Title: Caenorhabditis elegans HAlF transporter (PGP related) (haf-3)

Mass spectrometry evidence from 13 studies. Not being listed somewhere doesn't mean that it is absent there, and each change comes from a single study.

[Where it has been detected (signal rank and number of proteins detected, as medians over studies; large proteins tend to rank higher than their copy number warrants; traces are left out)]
- young adult [no. 2300 of 5200 (2 studies, 1900 to 2700)]
- whole organism [no. 2400 of 4500 (3 studies, 2000 to 2800)]
- whole animal [no. 2700 of 5000 (3 studies, 2400 to 2800)]
- whole body [no. 2800 of 5100 (3 studies, 2800 to 2900)]

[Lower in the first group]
- UV-B (60 mJ/cm2, 6 h) vs mock treatment — whole L1 larvae of Caenorhabditis elegans lin-52(n771) mutants — 1.6x (n=5)
- day 6 vs day 0, wild type — insoluble protein aggregates from Caenorhabditis elegans — 1.5x (n=3)